# VIT_13s0019g03170 – SHSP domain-containing protein, Vitis vinifera

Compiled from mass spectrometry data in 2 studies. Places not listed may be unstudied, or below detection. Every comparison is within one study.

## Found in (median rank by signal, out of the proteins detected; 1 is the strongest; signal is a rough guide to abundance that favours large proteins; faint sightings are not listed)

  berry skin (Vitis vinifera with Vitis berlandieri with Vitis riparia)	#310 of 1000 (1 study)
  berry mesocarp	#490 of 1400 (1 study)
  berry skin	#570 of 1000 (1 study)

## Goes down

  berry mesocarp of Niagara Rosada grapevine; post-veraison vs pre-veraison: 1.7x (n=3)
  berry mesocarp of Niagara Rosada grapevine; post-veraison vs veraison: 1.7x (n=3)